## VIT_14s0006g03230 – 14-3-3 protein 4, Vitis vinifera

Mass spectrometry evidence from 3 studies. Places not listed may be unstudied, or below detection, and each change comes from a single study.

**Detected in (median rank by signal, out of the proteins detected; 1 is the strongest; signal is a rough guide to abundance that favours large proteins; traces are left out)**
berry mesocarp [no. 55 of 1400 (1 study)]
berry skin (Vitis vinifera with Vitis labrusca) [no. 75 of 820 (1 study)]
berry skin (Vitis vinifera with Vitis berlandieri with Vitis riparia) [no. 95 of 1000 (1 study)]
berry skin [no. 99 of 1000 (1 study)]
leaf petiole [no. 260 of 3900 (1 study)]
leaf petiole (Vitis vinifera with Grapevine red blotch virus) [no. 360 of 4000 (1 study)]
leaf [no. 680 of 2900 (1 study)]
leaf (Vitis vinifera with Grapevine red blotch virus) [no. 740 of 3000 (1 study)]
young leaf [no. 760 of 2400 (1 study)]
young leaf (Vitis vinifera with Grapevine red blotch virus) [no. 870 of 2400 (1 study)]